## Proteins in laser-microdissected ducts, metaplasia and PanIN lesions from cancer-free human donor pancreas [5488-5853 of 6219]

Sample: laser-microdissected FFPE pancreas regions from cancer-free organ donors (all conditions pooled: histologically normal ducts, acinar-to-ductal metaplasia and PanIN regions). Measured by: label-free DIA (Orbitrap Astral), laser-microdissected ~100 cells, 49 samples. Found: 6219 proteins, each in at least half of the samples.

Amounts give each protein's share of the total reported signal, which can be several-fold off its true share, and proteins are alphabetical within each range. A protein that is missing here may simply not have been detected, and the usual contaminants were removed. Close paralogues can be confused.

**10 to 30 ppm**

| Symbol | Protein id | Protein name |
| --- | --- | --- |
| ABI3BP | Q7Z7G0 | Target of Nesh-SH3 |
| ARHGAP42 | A6NI28 | Rho GTPase-activating protein 42 |
| ARID4A | P29374 | AT-rich interactive domain-containing protein 4A |
| BLOC1S5 | Q8TDH9 | Biogenesis of lysosome-related organelles complex 1 subunit 5 |
| CARD6 | Q9BX69 | Caspase recruitment domain-containing protein 6 |
| CASC3 | O15234 | Protein CASC3 |
| CASKIN2 | Q8WXE0 | Caskin-2 |
| CASP4 | P49662 | Caspase-4 |
| CCNT1 | O60563 | Cyclin-T1 |
| CDC27 | P30260 | Cell division cycle protein 27 homolog |
| CNNM4 | Q6P4Q7 | Metal transporter CNNM4 |
| COA7 | Q96BR5 | Cytochrome c oxidase assembly factor 7 |
| COQ4 | Q9Y3A0 | Ubiquinone biosynthesis protein COQ4 homolog, mitochondrial |
| CPS1 | P31327 | Carbamoyl-phosphate synthase [ammonia], mitochondrial |
| CPVL | Q9H3G5 | Probable serine carboxypeptidase CPVL |
| CROT | Q9UKG9 | Peroxisomal carnitine O-octanoyltransferase |
| CTNND2 | Q9UQB3 | Catenin delta-2 |
| CYP4A11 | Q02928 | Cytochrome P450 4A11 |
| DBN1 | Q16643 | Drebrin |
| DDX59 | Q5T1V6 | Probable ATP-dependent RNA helicase DDX59 |
| DNAJC16 | Q9Y2G8 | DnaJ homolog subfamily C member 16 |
| ENTPD6 | O75354 | Ectonucleoside triphosphate diphosphohydrolase 6 |
| ESF1 | Q9H501 | ESF1 homolog |
| FAM118B | Q9BPY3 | Protein FAM118B |
| FRY | Q5TBA9 | Protein furry homolog |
| GGA3 | Q9NZ52 | ADP-ribosylation factor-binding protein GGA3 |
| GMPR | P36959 | GMP reductase 1 |
| GPX8 | Q8TED1 | Probable glutathione peroxidase 8 |
| GRB10 | Q13322 | Growth factor receptor-bound protein 10 |
| GTPBP10 | A4D1E9 | GTP-binding protein 10 |
| GUCY1A1 | Q02108 | Guanylate cyclase soluble subunit alpha-1 |
| GUCY1B1 | Q02153 | Guanylate cyclase soluble subunit beta-1 |
| IFT172 | Q9UG01 | Intraflagellar transport protein 172 homolog |
| IFT88 | Q13099 | Intraflagellar transport protein 88 homolog |
| IL1RAP | Q9NPH3 | Interleukin-1 receptor accessory protein |
| IPO13 | O94829 | Importin-13 |
| IRAG2 | Q12912 | Inositol 1,4,5-triphosphate receptor associated 2 |
| ITPR1 | Q14643 | Inositol 1,4,5-trisphosphate-gated calcium channel ITPR1 |
| KDELR3 | O43731 | ER lumen protein-retaining receptor 3 |
| KLHDC7A | Q5VTJ3 | Kelch domain-containing protein 7A |
| LTBP4 | Q8N2S1 | Latent-transforming growth factor beta-binding protein 4 |
| METTL17 | Q9H7H0 | Ribosome assembly protein METTL17, mitochondrial |
| MOCS1 | Q9NZB8 | Molybdenum cofactor biosynthesis protein 1 |
| MPZL2 | O60487 | Myelin protein zero-like protein 2 |
| MTMR10 | Q9NXD2 | Myotubularin-related protein 10 |
| MUC13 | Q9H3R2 | Mucin-13 |
| NCOA1 | Q15788 | Nuclear receptor coactivator 1 |
| NUDT6 | P53370 | Nucleoside diphosphate-linked moiety X motif 6 |
| NUFIP2 | Q7Z417 | FMR1-interacting protein NUFIP2 |
| OAF | Q86UD1 | Out at first protein homolog |
| P3H1 | Q32P28 | Prolyl 3-hydroxylase 1 |
| PACSIN3 | Q9UKS6 | Protein kinase C and casein kinase substrate in neurons protein 3 |
| PLEKHS1 | Q5SXH7 | Pleckstrin homology domain-containing family S member 1 |
| PMM1 | Q92871 | Phosphomannomutase 1 |
| PROCR | Q9UNN8 | Endothelial protein C receptor |
| RAB20 | Q9NX57 | Ras-related protein Rab-20 |
| RAMAC | Q9BTL3 | RNA guanine-N7 methyltransferase activating subunit |
| RASA2 | Q15283 | Ras GTPase-activating protein 2 |
| RB1CC1 | Q8TDY2 | RB1-inducible coiled-coil protein 1 |
| RNF113A | O15541 | E3 ubiquitin-protein ligase RNF113A |
| RPP38 | P78345 | Ribonuclease P protein subunit p38 |
| RPUSD3 | Q6P087 | Mitochondrial mRNA pseudouridine synthase RPUSD3 |
| SERPINA12 | Q8IW75 | Serpin A12 |
| SETDB1 | Q15047 | Histone-lysine N-methyltransferase SETDB1 |
| SH3D19 | Q5HYK7 | SH3 domain-containing protein 19 |
| SLC25A23 | Q9BV35 | Mitochondrial adenyl nucleotide antiporter SLC25A23 |
| SMG5 | Q9UPR3 | Nonsense-mediated mRNA decay factor SMG5 |
| SRGAP1 | Q7Z6B7 | SLIT-ROBO Rho GTPase-activating protein 1 |
| SSNA1 | O43805 | Microtubule nucleation factor SSNA1 |
| SYNJ1 | O43426 | Synaptojanin-1 |
| TBCEL | Q5QJ74 | Tubulin-specific chaperone cofactor E-like protein |
| TDRD7 | Q8NHU6 | Tudor domain-containing protein 7 |
| TMEM201 | Q5SNT2 | Transmembrane protein 201 |
| TMEM208 | Q9BTX3 | Transmembrane protein 208 |
| TRIM32 | Q13049 | E3 ubiquitin-protein ligase TRIM32 |
| TRIM4 | Q9C037 | E3 ubiquitin-protein ligase TRIM4 |
| UBE2A | P49459 | Ubiquitin-conjugating enzyme E2 A |
| UBQLN4 | Q9NRR5 | Ubiquilin-4 |
| ULK3 | Q6PHR2 | Serine/threonine-protein kinase ULK3 |
| USP11 | P51784 | Ubiquitin carboxyl-terminal hydrolase 11 |
| USP28 | Q96RU2 | Ubiquitin carboxyl-terminal hydrolase 28 |
| VPS41 | P49754 | Vacuolar protein sorting-associated protein 41 homolog |
| XYLT2 | Q9H1B5 | Xylosyltransferase 2 |
| ZNF24 | P17028 | Zinc finger protein 24 |

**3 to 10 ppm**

| Gene name | Accession | Protein name |
| --- | --- | --- |
| ABHD17B | Q5VST6 | Alpha/beta hydrolase domain-containing protein 17B |
| ABL1 | P00519 | Tyrosine-protein kinase ABL1 |
| ADAT3 | Q96EY9 | Probable inactive tRNA-specific adenosine deaminase-like protein 3 |
| ADIRF | Q15847 | Adipogenesis regulatory factor |
| AFF2 | P51816 | AF4/FMR2 family member 2 |
| ALG12 | Q9BV10 | Dol-P-Man:Man(7)GlcNAc(2)-PP-Dol alpha-1,6-mannosyltransferase |
| ALG8 | Q9BVK2 | Dolichyl pyrophosphate Glc1Man9GlcNAc2 alpha-1,3-glucosyltransferase |
| ALS2CL | Q60I27 | ALS2 C-terminal-like protein |
| ANAPC5 | Q9UJX4 | Anaphase-promoting complex subunit 5 |
| AP3S2 | P59780 | AP-3 complex subunit sigma-2 |
| ARFRP1 | Q13795 | ADP-ribosylation factor-related protein 1 |
| ARIH2 | O95376 | E3 ubiquitin-protein ligase ARIH2 |
| ARK2N | Q96B23 | Protein ARK2N |
| ARL6IP6 | Q8N6S5 | ADP-ribosylation factor-like protein 6-interacting protein 6 |
| ARSD | P51689 | Arylsulfatase D |
| ATG13 | O75143 | Autophagy-related protein 13 |
| ATP11B | Q9Y2G3 | Phospholipid-transporting ATPase IF |
| ATRIP | Q8WXE1 | ATR-interacting protein |
| B4GALT7 | Q9UBV7 | Beta-1,4-galactosyltransferase 7 |
| BAAT | Q14032 | Bile acid-CoA:amino acid N-acyltransferase |
| BBS9 | Q3SYG4 | Protein PTHB1 |
| BICC1 | Q9H694 | Protein bicaudal C homolog 1 |
| BICD2 | Q8TD16 | Protein bicaudal D homolog 2 |
| BIRC2 | Q13490 | Baculoviral IAP repeat-containing protein 2 |
| BNIP3L | O60238 | BCL2/adenovirus E1B 19 kDa protein-interacting protein 3-like |
| C1RL | Q9NZP8 | Complement C1r subcomponent-like protein |
| C6orf47 | O95873 | Uncharacterized protein C6orf47 |
| CABIN1 | Q9Y6J0 | Calcineurin-binding protein cabin-1 |
| CALCOCO2 | Q13137 | Calcium-binding and coiled-coil domain-containing protein 2 |
| CAP2 | P40123 | Adenylyl cyclase-associated protein 2 |
| CARD11 | Q9BXL7 | Caspase recruitment domain-containing protein 11 |
| CCDC9B | Q6ZUT6 | Coiled-coil domain-containing protein 9B |
| CDC123 | O75794 | Translation initiation factor eIF2 assembly protein |
| CDH11 | P55287 | Cadherin-11 |
| CDK1 | P06493 | Cyclin-dependent kinase 1 |
| CDK12 | Q9NYV4 | Cyclin-dependent kinase 12 |
| CDYL | Q9Y232 | Chromodomain Y-like protein |
| CEACAM1 | P13688 | Cell adhesion molecule CEACAM1 |
| CLEC16A | Q2KHT3 | Protein CLEC16A |
| CNKSR1 | Q969H4 | Connector enhancer of kinase suppressor of ras 1 |
| COL5A3 | P25940 | Collagen alpha-3(V) chain |
| COPS7B | Q9H9Q2 | COP9 signalosome complex subunit 7b |
| CPNE8 | Q86YQ8 | Copine-8 |
| CRACR2A | Q9BSW2 | EF-hand calcium-binding domain-containing protein 4B |
| CRADD | P78560 | Death domain-containing protein CRADD |
| CRTC1 | Q6UUV9 | CREB-regulated transcription coactivator 1 |
| CRYAB | P02511 | Alpha-crystallin B chain |
| CSNK1E | P49674 | Casein kinase I isoform epsilon |
| CST6 | Q15828 | Cystatin-M |
| CTDNEP1 | O95476 | CTD nuclear envelope phosphatase 1 |
| CYP4F3 | Q08477 | Cytochrome P450 4F3 |
| DAXX | Q9UER7 | Death domain-associated protein 6 |
| DCP1A | Q9NPI6 | mRNA-decapping enzyme 1A |
| DCP1B | Q8IZD4 | mRNA-decapping enzyme 1B |
| DDHD2 | O94830 | Triacylglycerol hydrolase DDHD2 |
| DENND4A | Q7Z401 | C-myc promoter-binding protein |
| DENND6A | Q8IWF6 | Protein DENND6A |
| DGAT1 | O75907 | Diacylglycerol O-acyltransferase 1 |
| DICER1 | Q9UPY3 | Endoribonuclease Dicer |
| DNAAF10 | Q96MX6 | Dynein axonemal assembly factor 10 |
| DNAJC25 | Q9H1X3 | DnaJ homolog subfamily C member 25 |
| DUS3L | Q96G46 | tRNA-dihydrouridine(47) synthase [NAD(P)(+)]-like |
| DUSP11 | O75319 | RNA/RNP complex-1-interacting phosphatase |
| DYNC2H1 | Q8NCM8 | Cytoplasmic dynein 2 heavy chain 1 |
| DYNLL1 | P63167 | Dynein light chain 1, cytoplasmic |
| EFCAB14 | O75071 | EF-hand calcium-binding domain-containing protein 14 |
| EIF2AK3 | Q9NZJ5 | Eukaryotic translation initiation factor 2-alpha kinase 3 |
| EIF4E2 | O60573 | Eukaryotic translation initiation factor 4E type 2 |
| ELP6 | Q0PNE2 | Elongator complex protein 6 |
| EPB41L3 | Q9Y2J2 | Band 4.1-like protein 3 |
| ERAL1 | O75616 | GTPase Era, mitochondrial |
| ERCC4 | Q92889 | DNA repair endonuclease XPF |
| ERF | P50548 | ETS domain-containing transcription factor ERF |
| EXOC3L4 | Q17RC7 | Exocyst complex component 3-like protein 4 |
| EXPH5 | Q8NEV8 | Exophilin-5 |
| F8A1 | P23610 | 40-kDa huntingtin-associated protein |
| FAM177A1 | Q8N128 | Protein FAM177A1 |
| FAM3A | P98173 | Protein FAM3A |
| FARS2 | O95363 | Phenylalanine--tRNA ligase, mitochondrial |
| FBXL15 | Q9H469 | F-box/LRR-repeat protein 15 |
| FBXO42 | Q6P3S6 | F-box only protein 42 |
| FBXO45 | P0C2W1 | F-box/SPRY domain-containing protein 1 |
| FGD3 | Q5JSP0 | FYVE, RhoGEF and PH domain-containing protein 3 |
| FHL1 | Q13642 | Four and a half LIM domains protein 1 |
| FIG4 | Q92562 | Polyphosphoinositide phosphatase |
| FMN1 | Q68DA7 | Formin-1 |
| FMNL1 | O95466 | Formin-like protein 1 |
| FMNL3 | Q8IVF7 | Formin-like protein 3 |
| GATAD1 | Q8WUU5 | GATA zinc finger domain-containing protein 1 |
| GBA2 | Q9HCG7 | Non-lysosomal glucosylceramidase |
| GCAT | O75600 | 2-amino-3-ketobutyrate coenzyme A ligase, mitochondrial |
| GCNT3 | O95395 | Beta-1,3-galactosyl-O-glycosyl-glycoprotein beta-1,6-N-acetylglucosaminyltransferase 3 |
| GCNT4 | Q9P109 | Beta-1,3-galactosyl-O-glycosyl-glycoprotein beta-1,6-N-acetylglucosaminyltransferase 4 |
| GEMIN8 | Q9NWZ8 | Gem-associated protein 8 |
| GET1 | O00258 | Guided entry of tail-anchored proteins factor 1 |
| GLIPR2 | Q9H4G4 | Golgi-associated plant pathogenesis-related protein 1 |
| GLMN | Q92990 | Glomulin |
| GPAT4 | Q86UL3 | Glycerol-3-phosphate acyltransferase 4 |
| GPC1 | P35052 | Glypican-1 |
| GPRIN3 | Q6ZVF9 | G protein-regulated inducer of neurite outgrowth 3 |
| GRM1 | Q13255 | Metabotropic glutamate receptor 1 |
| GTF2H1 | P32780 | General transcription factor IIH subunit 1 |
| GTF2H2/GTF2H2C | Q13888 | General transcription factor IIH subunit 2 |
| GTF2H4 | Q92759 | General transcription factor IIH subunit 4 |
| GTPBP3 | Q969Y2 | 5-taurinomethyluridine-[tRNA] synthase subunit GTPB3, mitochondrial |
| H1-1 | Q02539 | Histone H1.1 |
| H2AX | P16104 | Histone H2AX |
| HABP4 | Q5JVS0 | Intracellular hyaluronan-binding protein 4 |
| HCCS | P53701 | Holocytochrome c-type synthase |
| HLCS | P50747 | Biotin--protein ligase |
| HSF1 | Q00613 | Heat shock factor protein 1 |
| IFT122 | Q9HBG6 | Intraflagellar transport protein 122 homolog |
| IFT74 | Q96LB3 | Intraflagellar transport protein 74 homolog |
| IGHMBP2 | P38935 | DNA-binding protein SMUBP-2 |
| IKBKG | Q9Y6K9 | NF-kappa-B essential modulator |
| IMPACT | Q9P2X3 | Protein IMPACT |
| INA | Q16352 | Alpha-internexin |
| INTS15 | Q96N11 | Integrator complex subunit 15 |
| IPO11 | Q9UI26 | Importin-11 |
| IRS1 | P35568 | Insulin receptor substrate 1 |
| ISG20 | Q96AZ6 | Interferon-stimulated gene 20 kDa protein |
| ISG20L2 | Q9H9L3 | Interferon-stimulated 20 kDa exonuclease-like 2 |
| ITIH5 | Q86UX2 | Inter-alpha-trypsin inhibitor heavy chain H5 |
| ITPRIP | Q8IWB1 | Inositol 1,4,5-trisphosphate receptor-interacting protein |
| IYD | Q6PHW0 | Iodotyrosine deiodinase 1 |
| KDM5A | P29375 | Lysine-specific demethylase 5A |
| KDM6A | O15550 | Lysine-specific demethylase 6A |
| KIF1C | O43896 | Kinesin-like protein KIF1C |
| KLHDC4 | Q8TBB5 | Kelch domain-containing protein 4 |
| KPTN | Q9Y664 | KICSTOR complex protein kaptin |
| KTI12 | Q96EK9 | Protein KTI12 homolog |
| KYAT1 | Q16773 | Kynurenine--oxoglutarate transaminase 1 |
| LAMA4 | Q16363 | Laminin subunit alpha-4 |
| LIMCH1 | Q9UPQ0 | LIM and calponin homology domains-containing protein 1 |
| LRP10 | Q7Z4F1 | Low-density lipoprotein receptor-related protein 10 |
| LY75 | O60449 | Lymphocyte antigen 75 |
| MAFG | O15525 | Transcription factor MafG |
| MAP2K4 | P45985 | Dual specificity mitogen-activated protein kinase kinase 4 |
| MAP3K20 | Q9NYL2 | Mitogen-activated protein kinase kinase kinase 20 |
| MARF1 | Q9Y4F3 | Meiosis regulator and mRNA stability factor 1 |
| MARK3 | P27448 | MAP/microtubule affinity-regulating kinase 3 |
| MCL1 | Q07820 | Induced myeloid leukemia cell differentiation protein Mcl-1 |
| MCM4 | P33991 | DNA replication licensing factor MCM4 |
| MED10 | Q9BTT4 | Mediator of RNA polymerase II transcription subunit 10 |
| MED16 | Q9Y2X0 | Mediator of RNA polymerase II transcription subunit 16 |
| MED20 | Q9H944 | Mediator of RNA polymerase II transcription subunit 20 |
| MED22 | Q15528 | Mediator of RNA polymerase II transcription subunit 22 |
| MED28 | Q9H204 | Mediator of RNA polymerase II transcription subunit 28 |
| MED6 | O75586 | Mediator of RNA polymerase II transcription subunit 6 |
| METTL5 | Q9NRN9 | rRNA N(6)-adenosine-methyltransferase METTL5 |
| MGME1 | Q9BQP7 | Mitochondrial genome maintenance exonuclease 1 |
| MGST1 | P10620 | Microsomal glutathione S-transferase 1 |
| MIEF1 | Q9NQG6 | Mitochondrial dynamics protein MIEF1 |
| MME | P08473 | Neprilysin |
| MMGT1 | Q8N4V1 | ER membrane protein complex subunit 5 |
| MORF4L1 | Q9UBU8 | Mortality factor 4-like protein 1 |
| MRM3 | Q9HC36 | rRNA methyltransferase 3, mitochondrial |
| MSL2 | Q9HCI7 | E3 ubiquitin-protein ligase MSL2 |
| MSRB2 | Q9Y3D2 | Methionine-R-sulfoxide reductase B2, mitochondrial |
| MTIF3 | Q9H2K0 | Translation initiation factor IF-3, mitochondrial |
| MTMR2 | Q13614 | Phosphatidylinositol-3,5-bisphosphate 3-phosphatase MTMR2 |
| MTMR6 | Q9Y217 | Phosphatidylinositol-3,5-bisphosphate 3-phosphatase MTMR6 |
| MTX3 | Q5HYI7 | Metaxin-3 |
| MYL9 | P24844 | Myosin regulatory light polypeptide 9 |
| MYO5A | Q9Y4I1 | Unconventional myosin-Va |
| N4BP1 | O75113 | NEDD4-binding protein 1 |
| NAB2 | Q15742 | NGFI-A-binding protein 2 |
| NF2 | P35240 | Merlin |
| NIP7 | Q9Y221 | 60S ribosome subunit biogenesis protein NIP7 homolog |
| NKAP | Q8N5F7 | NF-kappa-B-activating protein |
| NOM1 | Q5C9Z4 | Nucleolar MIF4G domain-containing protein 1 |
| NRP1 | O14786 | Neuropilin-1 |
| NSRP1 | Q9H0G5 | Nuclear speckle splicing regulatory protein 1 |
| NT5C3B | Q969T7 | 7-methylguanosine phosphate-specific 5'-nucleotidase |
| NT5DC3 | Q86UY8 | 5'-nucleotidase domain-containing protein 3 |
| NUDT8 | Q8WV74 | Mitochondrial coenzyme A diphosphatase NUDT8 |
| OSBPL7 | Q9BZF2 | Oxysterol-binding protein-related protein 7 |
| OXNAD1 | Q96HP4 | Oxidoreductase NAD-binding domain-containing protein 1 |
| PCTP | Q9UKL6 | Phosphatidylcholine transfer protein |
| PDK1 | Q15118 | [Pyruvate dehydrogenase (acetyl-transferring)] kinase isozyme 1, mitochondrial |
| PEX14 | O75381 | Peroxisomal membrane protein PEX14 |
| PHPT1 | Q9NRX4 | 14 kDa phosphohistidine phosphatase |
| PIGN | O95427 | GPI ethanolamine phosphate transferase 1 |
| PIGU | Q9H490 | GPI-anchor transamidase component PIGU |
| PIK3CB | P42338 | Phosphatidylinositol 4,5-bisphosphate 3-kinase catalytic subunit beta isoform |
| PLP2 | Q04941 | Proteolipid protein 2 |
| PLPP2 | O43688 | Phospholipid phosphatase 2 |
| PLXDC2 | Q6UX71 | Plexin domain-containing protein 2 |
| POGK | Q9P215 | Pogo transposable element with KRAB domain |
| POLG2 | Q9UHN1 | DNA polymerase subunit gamma-2 |
| POP5 | Q969H6 | Ribonuclease P/MRP protein subunit POP5 |
| PPM1H | Q9ULR3 | Protein phosphatase 1H |
| PREPL | Q4J6C6 | Prolyl endopeptidase-like |
| PRKAG2 | Q9UGJ0 | 5'-AMP-activated protein kinase subunit gamma-2 |
| PRR12 | Q9ULL5 | Proline-rich protein 12 |
| PRSS8 | Q16651 | Prostasin |
| PTCD1 | O75127 | Pentatricopeptide repeat-containing protein 1, mitochondrial |
| PTGS1 | P23219 | Prostaglandin G/H synthase 1 |
| PTPN3 | P26045 | Tyrosine-protein phosphatase non-receptor type 3 |
| PTPRN2 | Q92932 | Receptor-type tyrosine-protein phosphatase N2 |
| PTPRS | Q13332 | Receptor-type tyrosine-protein phosphatase S |
| QPCT | Q16769 | Glutaminyl-peptide cyclotransferase |
| RABL2A/RABL2B | Q9UBK7 | Rab-like protein 2A |
| RAF1 | P04049 | RAF proto-oncogene serine/threonine-protein kinase |
| RALGAPA1 | Q6GYQ0 | Ral GTPase-activating protein subunit alpha-1 |
| RANBP9 | Q96S59 | Ran-binding protein 9 |
| RAPGEF6 | Q8TEU7 | Rap guanine nucleotide exchange factor 6 |
| RBMX2 | Q9Y388 | RNA-binding motif protein, X-linked 2 |
| RBPJ | Q06330 | Recombining binding protein suppressor of hairless |
| RNF169 | Q8NCN4 | E3 ubiquitin-protein ligase RNF169 |
| ROGDI | Q9GZN7 | Protein rogdi homolog |
| RPAP1 | Q9BWH6 | RNA polymerase II-associated protein 1 |
| RPL32 | P62910 | Large ribosomal subunit protein eL32 |
| RPUSD2 | Q8IZ73 | Pseudouridylate synthase RPUSD2 |
| RSBN1L | Q6PCB5 | Lysine-specific demethylase RSBN1L |
| RUFY3 | Q7L099 | Protein RUFY3 |
| SAT2 | Q96F10 | Thialysine N-epsilon-acetyltransferase |
| SENP1 | Q9P0U3 | Sentrin-specific protease 1 |
| SERF2 | P84101 | Small EDRK-rich factor 2 |
| SEZ6L2 | Q6UXD5 | Seizure 6-like protein 2 |
| SGSM1 | Q2NKQ1 | Small G protein signaling modulator 1 |
| SH3RF1 | Q7Z6J0 | E3 ubiquitin-protein ligase SH3RF1 |
| SH3RF2 | Q8TEC5 | E3 ubiquitin-protein ligase SH3RF2 |
| SH3TC1 | Q8TE82 | SH3 domain and tetratricopeptide repeat-containing protein 1 |
| SHH | Q15465 | Sonic hedgehog protein |
| SIK3 | Q9Y2K2 | Serine/threonine-protein kinase SIK3 |
| SLC27A2 | O14975 | Long-chain fatty acid transport protein 2 |
| SLC35E2B | P0CK96 | Solute carrier family 35 member E2B |
| SMC4 | Q9NTJ3 | Structural maintenance of chromosomes protein 4 |
| SNX30 | Q5VWJ9 | Sorting nexin-30 |
| SPAG1 | Q07617 | Sperm-associated antigen 1 |
| SPTB | P11277 | Spectrin beta chain, erythrocytic |
| SSBP3 | Q9BWW4 | Single-stranded DNA-binding protein 3 |
| ST7 | Q9NRC1 | Suppressor of tumorigenicity 7 protein |
| STAT5A | P42229 | Signal transducer and activator of transcription 5A |
| STEEP1 | Q9H5V9 | STING ER exit protein |
| SYBU | Q9NX95 | Syntabulin |
| SYNPO2 | Q9UMS6 | Synaptopodin-2 |
| TAF3 | Q5VWG9 | Transcription initiation factor TFIID subunit 3 |
| TAF5 | Q15542 | Transcription initiation factor TFIID subunit 5 |
| TANC2 | Q9HCD6 | Protein TANC2 |
| TBC1D1 | Q86TI0 | TBC1 domain family member 1 |
| TEX2 | Q8IWB9 | Testis-expressed protein 2 |
| THG1L | Q9NWX6 | Probable tRNA(His) guanylyltransferase |
| TINAGL1 | Q9GZM7 | Tubulointerstitial nephritis antigen-like |
| TLE5 | Q08117 | TLE family member 5 |
| TMC5 | Q6UXY8 | Transmembrane channel-like protein 5 |
| TMEM63B | Q5T3F8 | Mechanosensitive cation channel TMEM63B |
| TMEM65 | Q6PI78 | Transmembrane protein 65 |
| TNRC18 | O15417 | Trinucleotide repeat-containing gene 18 protein |
| TOMM7 | Q9P0U1 | Mitochondrial import receptor subunit TOM7 homolog |
| TOR3A | Q9H497 | Torsin-3A |
| TPSB2/TPSAB1 | P20231 | Tryptase beta-2 |
| TRAFD1 | O14545 | TRAF-type zinc finger domain-containing protein 1 |
| TRIM14 | Q14142 | Tripartite motif-containing protein 14 |
| TRIM24 | O15164 | Transcription intermediary factor 1-alpha |
| TRMT2A | Q8IZ69 | tRNA (uracil-5-)-methyltransferase homolog A |
| TSC22D1 | Q15714 | TSC22 domain family protein 1 |
| TXLNG | Q9NUQ3 | Gamma-taxilin |
| TXNL4A | P83876 | Thioredoxin-like protein 4A |
| UNG | P13051 | Uracil-DNA glycosylase |
| URGCP | Q8TCY9 | Up-regulator of cell proliferation |
| USP43 | Q70EL4 | Ubiquitin carboxyl-terminal hydrolase 43 |
| VASN | Q6EMK4 | Vasorin |
| WDFY3 | Q8IZQ1 | WD repeat and FYVE domain-containing protein 3 |
| WDR25 | Q64LD2 | WD repeat-containing protein 25 |
| WDR4 | P57081 | tRNA (guanine-N(7)-)-methyltransferase non-catalytic subunit WDR4 |
| WDR41 | Q9HAD4 | WD repeat-containing protein 41 |
| WDR54 | Q9H977 | WD repeat-containing protein 54 |
| WDR72 | Q3MJ13 | WD repeat-containing protein 72 |
| WWOX | Q9NZC7 | WW domain-containing oxidoreductase |
| WWP2 | O00308 | NEDD4-like E3 ubiquitin-protein ligase WWP2 |
| XYLB | O75191 | Xylulose kinase |
| YEATS2 | Q9ULM3 | YEATS domain-containing protein 2 |
| ZC2HC1A | Q96GY0 | Zinc finger C2HC domain-containing protein 1A |
| ZFAND1 | Q8TCF1 | AN1-type zinc finger protein 1 |
| ZFYVE16 | Q7Z3T8 | Zinc finger FYVE domain-containing protein 16 |
| ZNF512B | Q96KM6 | Zinc finger protein 512B |
| ZNF592 | Q92610 | Zinc finger protein 592 |
| ZNF703 | Q9H7S9 | Zinc finger protein 703 |
| ZNF888 | P0CJ79 | Zinc finger protein 888 |
| ZNFX1 | Q9P2E3 | NFX1-type zinc finger-containing protein 1 |